FYVE and coiled-coil domain-containing protein 1 (FYCO1), Homo sapiens [Q9BQS8] (entries 1 to 276 of 553)

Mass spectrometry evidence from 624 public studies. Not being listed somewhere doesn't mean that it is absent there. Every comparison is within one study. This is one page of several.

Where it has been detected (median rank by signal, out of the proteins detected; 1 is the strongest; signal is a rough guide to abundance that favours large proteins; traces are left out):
• SW1463 cells: no. 360 of 8600 (1 study)
• valve interstitial cells: no. 380 of 7600 (1 study)
• LNCaP AI cells: no. 420 of 6700 (1 study)
• mature monocyte-derived dendritic cells (Homo sapiens with human herpesvirus 1): no. 370 of 3800 (1 study)
• mature monocyte-derived dendritic cells: no. 370 of 3800 (1 study)
• synovial membrane: no. 500 of 7000 (1 study)
• foreskin fibroblasts: no. 450 of 5100 (2 studies, 190 to 700)
• mature monocyte-derived dendritic cells (Homo sapiens with human herpesvirus 2): no. 400 of 3800 (1 study)
• fibroblasts (Homo sapiens with Murine respirovirus): no. 560 of 7300 (1 study)
• ARPE-19 cells: no. 600 of 8300 (1 study)
• monocyte-derived mature dendritic cells (Homo sapiens with Human alphaherpesvirus 1): no. 420 of 3900 (1 study)
• monocyte-derived mature dendritic cells: no. 440 of 3900 (1 study)
• monocyte-derived mature dendritic cells (Homo sapiens with Human alphaherpesvirus 2): no. 450 of 3900 (1 study)
• HFFF2 cells: no. 610 of 6700 (1 study)
• pancreatic neuroendocrine neoplasm: no. 740 of 7000 (1 study)
• LM2 cells: no. 780 of 7400 (1 study)
• mesangial cells: no. 760 of 6800 (1 study)
• iPSC-derived retinal pigment epithelium: no. 800 of 7600 (1 study)
• HCA2 fibroblasts: no. 410 of 2000 (1 study)
• Tig120 fibroblasts: no. 560 of 3500 (1 study)
• HFFF-TERT fibroblasts (Homo sapiens with Human betaherpesvirus 5): no. 800 of 7000 (2 studies, 740 to 870)
• D283 Med cells: no. 950 of 9600 (1 study)
• HFFF-TERT fibroblasts (Homo sapiens with human cytomegalovirus): no. 750 of 5800 (1 study)
• NCI-H1568 cells: no. 830 of 7200 (1 study)
• HFFF-TERT fibroblasts: no. 840 of 6900 (2 studies, 810 to 860)
• kidney tubular epithelial cells: no. 970 of 9200 (1 study)
• tumor: no. 840 of 6200 (1 study)
• right atrium: no. 770 of 5200 (2 studies, 550 to 1000)
• HFFF-TERT fibroblasts (Homo sapiens with Vaccinia virus): no. 940 of 6900 (2 studies, 890 to 980)
• retinal pigment epithelium: no. 960 of 7100 (1 study)
• osteoblasts: no. 980 of 7100 (1 study)
• HCCLM3 cells: no. 900 of 5800 (1 study)
• alveoli: no. 460 of 1400 (1 study)
• left atrium: no. 910 of 5300 (1 study)
• NCI-H929 cells: no. 1200 of 8500 (1 study)
• fibroblasts (Homo sapiens with Human betaherpesvirus 5): no. 1000 of 6900 (1 study)
• honeycomb cyst airway: no. 760 of 3500 (1 study)
• pericytes (Homo sapiens with Severe acute respiratory syndrome coronavirus 2): no. 1000 of 6500 (1 study)
• exocrine pancreas parenchyma: no. 990 of 5900 (1 study)
• fibroblasts: no. 1100 of 7300 (3 studies, 560 to 3800)
• Hs 578T cells: no. 980 of 5600 (2 studies, 560 to 1400)
• pericytes (Homo sapiens with Human immunodeficiency virus 1 with Severe acute respiratory syndrome coronavirus 2): no. 1100 of 6500 (1 study)
• 1BR3-hTERT cells: no. 1100 of 7400 (1 study)
• bone marrow stromal stem cells: no. 820 of 3700 (1 study)
• pericytes: no. 1100 of 6500 (1 study)
• midbrain organoids: no. 1100 of 6300 (1 study)
• JJN-3 cells: no. 1300 of 8400 (1 study)
• BT-20 cells: no. 1300 of 8100 (1 study)
• dental pulp stem cells: no. 980 of 4400 (1 study)
• OCI-Ly1 cells: no. 1300 of 7900 (1 study)
• fibroblasts (Homo sapiens with human cytomegalovirus): no. 1200 of 6600 (1 study)
• 1321N1 cells: no. 1700 of 11000 (1 study)
• renal proximal tubular epithelial cells: no. 1400 of 7500 (1 study)
• TIG-3 cells: no. 1300 of 6700 (1 study)
• VCaP cells: no. 1400 of 7100 (1 study)
• colon submucosa/wall: no. 920 of 3000 (1 study)
• pancreatic islets: no. 1200 of 4700 (3 studies, 980 to 2900)
• NALM-6 cells: no. 1500 of 8100 (1 study)
• pleura: no. 1300 of 5500 (1 study)
• tumor pericytes: no. 1300 of 5600 (1 study)
• mesenchymal stem cells: no. 1400 of 6900 (2 studies, 1200 to 1700)
• skin-derived mast cells: no. 1100 of 4100 (1 study)
• pancreatic stroma: no. 1300 of 5300 (1 study)
• K029A cells: no. 1400 of 6600 (1 study)
• KBM-7 cells: no. 1500 of 7500 (1 study)
• renal proximal tubular epithelial cells (Homo sapiens with BK polyomavirus): no. 1600 of 7500 (1 study)
• skeletal muscle fibers: no. 870 of 2300 (6 studies, 730 to 1900)
• cancer-associated fibroblasts: no. 1500 of 6700 (2 studies, 1200 to 1800)
• myotubes: no. 1300 of 4800 (1 study)
• synovial fibroblasts: no. 1400 of 6000 (1 study)
• TEX cells: no. 1600 of 6800 (1 study)
• HFFF2 cells (Homo sapiens with Human betaherpesvirus 5): no. 1600 of 6800 (1 study)
• iPSC-derived cardioids: no. 1300 of 4600 (1 study)
• luminal progenitor cells: no. 1500 of 5800 (1 study)
• skeletal muscle: no. 980 of 2400 (12 studies, middle half 710 to 1500)
• lung microvascular endothelial cells: no. 1300 of 4600 (1 study)
• mammary xenograft tumor (Homo sapiens with Mus musculus): no. 1800 of 8100 (1 study)
• LS180 cells: no. 2100 of 11000 (1 study)
• trophectoderm stem cells: no. 1100 of 3000 (1 study)
• MDA-MB-231 cells: no. 1600 of 5900 (19 studies, middle half 1300 to 2900)
• endothelial colony forming cells: no. 1900 of 8300 (1 study)
• MCF7 and T47D cells: no. 1800 of 7400 (1 study)
• kidney cortex: no. 1700 of 6200 (1 study)
• LP-1 cells: no. 2000 of 8100 (1 study)
• low-grade serous ovarian cancer cells: no. 1300 of 3400 (1 study)
• lentoid bodies: no. 2000 of 8700 (1 study)
• MCF7 cells: no. 1800 of 6400 (15 studies, middle half 1300 to 3400)
• OV231 cells: no. 1900 of 7200 (1 study)
• gingival fibroblasts (Homo sapiens with Human alphaherpesvirus 1): no. 1600 of 5200 (1 study)
• GSC456 glioblastoma stem cells: no. 1900 of 7000 (1 study)
• blood platelets: no. 1400 of 3700 (2 studies, 740 to 2000)
• giant cell tumor of bone cells: no. 1900 of 7000 (1 study)
• HEK293 Flp-In cells: no. 2100 of 8400 (1 study)
• melanoma: no. 2000 of 7400 (2 studies, 1400 to 2600)
• liver spheroids: no. 1800 of 5900 (1 study)
• SK-MEL-28 cells: no. 2400 of 11000 (1 study)
• craniopharyngioma: no. 1700 of 5300 (1 study)
• proximal tubular epithelial cells: no. 1900 of 6400 (1 study)
• SK-BR-3 cells: no. 1800 of 5700 (2 studies, 1300 to 2200)
• A-498 cells: no. 2000 of 7400 (1 study)
• Kasumi-1 cells: no. 1500 of 4200 (1 study)
• anterior lens capsule: no. 1800 of 5500 (1 study)
• BT-549 cells: no. 2000 of 7000 (3 studies, 1800 to 2300)
• HT-1080 cells: no. 2200 of 8500 (2 studies, 1800 to 2600)
• HFF-1 cells: no. 1800 of 5400 (3 studies, 1500 to 4200)
• kidney tubulointerstitium: no. 2000 of 6800 (1 study)
• urothelial cells (Homo sapiens with BK polyomavirus): no. 2100 of 7500 (1 study)
• platelets: no. 1500 of 3500 (3 studies, 1500 to 2100)
• dermis: no. 1300 of 2500 (2 studies, 810 to 1700)
• urothelial cells: no. 2200 of 7500 (1 study)
• iPSC-derived astrocytes: no. 2100 of 6800 (4 studies, 940 to 4000)
• osteosarcoma cells: no. 2200 of 7100 (1 study)
• bone marrow mesenchymal stromal cells: no. 2000 of 5800 (1 study)
• MEL202 R625G-DEG cells: no. 2300 of 7900 (1 study)
• MD55A3 cells: no. 2300 of 7700 (1 study)
• hTERT RPE-1 cells: no. 2200 of 7100 (3 studies, 700 to 3900)
• bone marrow plasma cells: no. 2000 of 5900 (1 study)
• HSMM-C3 cells: no. 1700 of 4100 (1 study)
• aortic endothelial cells: no. 2100 of 6100 (2 studies, 1400 to 2700)
• UPMM3 cells: no. 1500 of 3200 (1 study)
• type 2 skeletal muscle fibers: no. 1200 of 1900 (1 study)
• SNU-423 cells: no. 2200 of 6600 (1 study)
• esophagus: no. 2000 of 5800 (3 studies, 1400 to 2900)
• prostate: no. 1600 of 3800 (2 studies, 500 to 2800)
• bone marrow mesenchymal stem cells: no. 2000 of 5500 (2 studies, 1600 to 2400)
• skin: no. 1600 of 3700 (5 studies, 1400 to 3000)
• RERF-LC-KJ cells: no. 1500 of 3300 (1 study)
• pancreatic tumor: no. 2400 of 8200 (2 studies, 1700 to 3200)
• monocyte-derived macrophages: no. 2000 of 5700 (3 studies, 1200 to 2900)
• brain endothelial cells: no. 2500 of 8500 (1 study)
• peripheral blood mononuclear cells: no. 2100 of 6300 (3 studies, 2000 to 3600)
• BT-474 cells: no. 2100 of 5800 (4 studies, 1800 to 4800)
• BJ-5ta cells: no. 2200 of 6400 (1 study)
• ovarian clear cell carcinoma cells: no. 2100 of 6100 (1 study)
• iris: no. 1400 of 2800 (1 study)
• AsPC-1 cells: no. 2200 of 6700 (1 study)
• hepatic stellate cells: no. 2200 of 6400 (1 study)
• GAMG cells: no. 2300 of 7000 (2 studies, 2100 to 2500)
• lung tumor: no. 2300 of 6600 (3 studies, 1100 to 4000)
• left atrial appendage: no. 1300 of 2200 (1 study)
• soleus muscle: no. 1900 of 4700 (2 studies, 1600 to 2200)
• lung endothelial cells: no. 2600 of 8500 (1 study)
• type 1 skeletal muscle fibers: no. 1200 of 1900 (1 study)
• SU.86.86 cells: no. 2500 of 7900 (1 study)
• embryoid bodies: no. 2400 of 7200 (1 study)
• skin mast cells: no. 1500 of 2900 (1 study)
• infrarenal aorta: no. 1400 of 2300 (1 study)
• colon organoids: no. 2100 of 5400 (2 studies, 1100 to 3100)
• metastatic pancreatic ductal adenocarcinoma tumor: no. 2400 of 7000 (1 study)
• mitral valve: no. 1600 of 3000 (1 study)
• cancer cell lines: no. 2400 of 6900 (2 studies, 2300 to 2400)
• U-87 MG cells: no. 2500 of 7400 (3 studies, 1600 to 3400)
• organotypic epidermis: no. 2300 of 6700 (1 study)
• WM239A cells: no. 2400 of 7200 (1 study)
• HFF-1 cells (Homo sapiens with Human betaherpesvirus 5): no. 2000 of 5100 (1 study)
• OPM-2 cells: no. 2600 of 8100 (1 study)
• kidney endothelial cells: no. 2700 of 8500 (1 study)
• KGN cells: no. 1900 of 4100 (3 studies, 1600 to 2000)
• OV81.2 cells: no. 2500 of 7200 (1 study)
• heart left ventricle: no. 1900 of 4300 (4 studies, 940 to 3300)
• nasal epithelium ALI culture (Homo sapiens with Severe acute respiratory syndrome coronavirus 2): no. 1900 of 4300 (1 study)
• spleen: no. 1700 of 3200 (1 study)
• small airway: no. 1500 of 2600 (1 study)
• nasal epithelium ALI culture: no. 1900 of 4300 (1 study)
• kidney: no. 2300 of 6400 (1 study)
• T47D cells: no. 2200 of 5700 (4 studies, 1700 to 3200)
• ABC-1 cells: no. 1700 of 3300 (1 study)
• carotid atherosclerotic plaque: no. 1600 of 3000 (2 studies, 970 to 2200)
• bladder cancer cell lines: no. 2100 of 4900 (1 study)
• memory T cells: no. 2200 of 5500 (1 study)
• UPMM2 cells: no. 1600 of 3000 (1 study)
• MIA PaCa-2 cells: no. 2400 of 6500 (4 studies, 440 to 3800)
• fibroblastic foci: no. 1500 of 2700 (1 study)
• THP-1 macrophages (Homo sapiens with Vaccinia virus): no. 2500 of 7200 (1 study)
• muscle-tendon tissue: no. 1600 of 3000 (1 study)
• ERα-CALUX cells: no. 2100 of 4700 (1 study)
• low-grade serous ovarian carcinoma cell lines: no. 2200 of 5500 (1 study)
• MDA-MB-468 cells: no. 3200 of 11000 (1 study)
• SW480 and SW620 cells: no. 1800 of 3700 (1 study)
• liver endothelial cells: no. 2800 of 8400 (1 study)
• adipose tissue mast cells: no. 1700 of 3000 (1 study)
• cervical squamous cell carcinoma cells: no. 2500 of 6300 (1 study)
• lung: no. 2400 of 5800 (5 studies, 1100 to 3300)
• MDA-MB-231-LM2 cells: no. 2300 of 5600 (1 study)
• CD8+ T cells: no. 1600 of 2600 (1 study)
• blood outgrowth endothelial cells: no. 2900 of 8300 (1 study)
• myospheres: no. 1600 of 2500 (1 study)
• glioblastoma stem cells: no. 1500 of 2500 (1 study)
• testis: no. 1900 of 3900 (2 studies, 1100 to 2800)
• femoral artery: no. 1900 of 3600 (1 study)
• dermal fibroblasts: no. 2400 of 5700 (8 studies, middle half 2100 to 3100)
• thyroid gland: no. 2000 of 4100 (2 studies, 1700 to 2400)
• A549 cells (Homo sapiens with Influenza A virus): no. 3000 of 8800 (2 studies, 2600 to 3300)
• WI-38 cells: no. 1600 of 2500 (1 study)
• RPE1 cells: no. 2300 of 5100 (2 studies)
• prostate cancer organoids: no. 2700 of 7100 (1 study)
• glioma stem cells: no. 3000 of 8500 (2 studies, 2200 to 3700)
• granulosa cells: no. 2300 of 5200 (2 studies, 1500 to 3100)
• RH36 cells: no. 2100 of 4300 (1 study)
• skin fibroblasts: no. 2000 of 3800 (7 studies, 870 to 3300)
• cardiac endothelial cells: no. 3000 of 8400 (1 study)
• KM12L4a cells: no. 2500 of 5600 (1 study)
• olfactory neuroepithelial cells: no. 1800 of 2900 (1 study)
• 22Rv1 cells: no. 2600 of 6300 (2 studies, 2400 to 2900)
• stem cell-derived cardiomyocyte aggregates: no. 2100 of 4000 (1 study)
• NCI-H292 cells: no. 2600 of 6000 (1 study)
• SKOV3-IP1 cells: no. 2600 of 6300 (1 study)
• thoracic aorta: no. 2700 of 6800 (1 study)
• PC-3 cells: no. 2600 of 6000 (8 studies, middle half 2200 to 3100)
• coronary artery smooth muscle cells: no. 2000 of 3600 (2 studies, 1400 to 2600)
• HepG2 cells: no. 2800 of 6700 (5 studies, 2100 to 5000)
• endothelial cells: no. 2200 of 4300 (1 study)
• A549-ACE2 cells (Homo sapiens with Severe acute respiratory syndrome coronavirus 2): no. 2600 of 6000 (2 studies, 1500 to 3700)
• SK-MEL-2 cells: no. 2700 of 6600 (1 study)
• breast tumor: no. 2400 of 4900 (3 studies, 2000 to 2400)
• intestinal epithelial cell monolayers: no. 2500 of 5500 (1 study)
• hCMEC/D3 cells: no. 2600 of 5500 (2 studies, 1700 to 3400)
• embryonic stem cells: no. 3300 of 9000 (3 studies, 1500 to 4000)
• urinary bladder: no. 2300 of 4600 (1 study)
• Hep3B2.1-7 cells: no. 2800 of 6600 (1 study)
• heart: no. 2100 of 3600 (2 studies, 1900 to 2300)
• patient-derived tumoroids: no. 2800 of 6600 (1 study)
• Caco-2 cells: no. 2900 of 6800 (3 studies, 1600 to 3900)
• keratinocytes: no. 2500 of 4900 (1 study)
• cerebral organoids: no. 3100 of 7700 (2 studies, 1700 to 4500)
• transplanted colon organoids: no. 2400 of 4700 (1 study)
• A549-ACE2 cells: no. 2700 of 6000 (2 studies, 1700 to 3800)
• Huh7 cells: no. 3000 of 7400 (7 studies, 1800 to 5000)
• U2OS cells: no. 3000 of 7400 (9 studies, middle half 2900 to 5100)
• aortic valve: no. 2200 of 3800 (1 study)
• MNT-1 cells: no. 2700 of 5800 (2 studies, 1500 to 3900)
• HFF-1 cells (Homo sapiens with Monkeypox virus): no. 2000 of 3000 (1 study)
• tonsil: no. 2500 of 5000 (1 study)
• HPAC cells: no. 2800 of 6100 (1 study)
• CHME3 cells: no. 2200 of 3800 (1 study)
• SW480 cells: no. 3100 of 7400 (6 studies, 2300 to 4100)
• skeletal muscle myotubes: no. 2100 of 3300 (1 study)
• Ishikawa cells: no. 3000 of 6800 (1 study)
• RKO cells: no. 3000 of 7000 (5 studies, 1100 to 3300)
• HaCaT cells (Homo sapiens with Human alphaherpesvirus 1): no. 2700 of 5800 (1 study)
• prostate tumor orthograft (Homo sapiens with Mus musculus): no. 2000 of 3000 (1 study)
• exocrine pancreas: no. 2800 of 5800 (2 studies, 2700 to 2800)
• cardiac microtissues: no. 1900 of 2800 (1 study)
• SUM159PT cells: no. 2700 of 5600 (5 studies, 2500 to 4000)
• ovarian tumor: no. 3100 of 7300 (3 studies, 2600 to 4200)
• interventricular septum: no. 2700 of 5400 (1 study)
• Huh1 cells: no. 2800 of 5900 (2 studies, 1300 to 4300)
• Calu-3 cells (Homo sapiens with Severe acute respiratory syndrome coronavirus 2): no. 3200 of 7400 (3 studies, 1600 to 3900)
• hepatocytes: no. 2500 of 4600 (4 studies, 2400 to 2700)
• A549 cells: no. 3100 of 7300 (18 studies, middle half 2400 to 4100)
• SW1990 cells: no. 3100 of 7000 (1 study)
• T-ALL cells: no. 3200 of 7500 (1 study)
• macrophages: no. 2300 of 3900 (1 study)
• dermal microvascular endothelial cells: no. 3000 of 6700 (2 studies, 1800 to 4200)
• pancreatic cancer cells: no. 2900 of 6300 (3 studies, 2300 to 3100)
• stratum corneum: no. 2200 of 3500 (1 study)
• LNCaP cells: no. 3000 of 6300 (5 studies, 1700 to 4200)
• left ventricle: no. 2600 of 5000 (5 studies, 1100 to 3300)
• CD34+ hematopoietic stem/progenitor cells: no. 3100 of 7000 (1 study)
• iPSC-derived astrocytes (Homo sapiens with JC polyomavirus): no. 3300 of 7600 (1 study)
• H4 cells: no. 2700 of 5100 (1 study)
• pancreas: no. 2800 of 5400 (4 studies, 1300 to 3100)
• H1792 cells: no. 2000 of 2900 (1 study)
• RPTEC/TERT1 cells: no. 2400 of 4000 (1 study)
• OVCAR-8 cells: no. 3000 of 6300 (2 studies, 1900 to 4100)
• right atrial appendage: no. 2400 of 3900 (1 study)
• HUVEC: no. 3300 of 7500 (4 studies, 2400 to 4600)
• cultured adipocytes: no. 2900 of 6000 (1 study)
• glioblastoma cells: no. 3200 of 7200 (3 studies, 2100 to 3400)
• EA.hy926 cells: no. 3400 of 7900 (2 studies, 3300 to 3500)
• A549-hACE2 cells (Homo sapiens with Severe acute respiratory syndrome coronavirus 2): no. 3100 of 6700 (1 study)
• brain microvascular endothelial cells: no. 2700 of 5100 (4 studies, 2200 to 3100)
• brown adipocytes: no. 2100 of 3100 (1 study)
• SCC13 cells: no. 2500 of 4400 (1 study)
• Ewing sarcoma xenograft tumors (Homo sapiens with Mus musculus): no. 2900 of 5600 (1 study)
• N/TERT-1 keratinocytes: no. 3200 of 6900 (1 study)